== Os03g0708600 – DEAD-box ATP-dependent RNA helicase 21, Oryza sativa [Q53RK8] ==

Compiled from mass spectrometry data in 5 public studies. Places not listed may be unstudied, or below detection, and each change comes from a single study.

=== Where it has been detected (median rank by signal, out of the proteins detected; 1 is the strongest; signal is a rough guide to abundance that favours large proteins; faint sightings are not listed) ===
  leaf (Oryza sativa with Magnaporthe oryzae); no. 1500 of 2300 (1 study)
  leaf; no. 2800 of 6800 (4 studies, 1500 to 4100)
  seed; no. 3200 of 6000 (1 study)
  shoot (Oryza sativa with Rhizoctonia solani); no. 2700 of 4300 (1 study)
  shoot; no. 2800 of 4300 (1 study)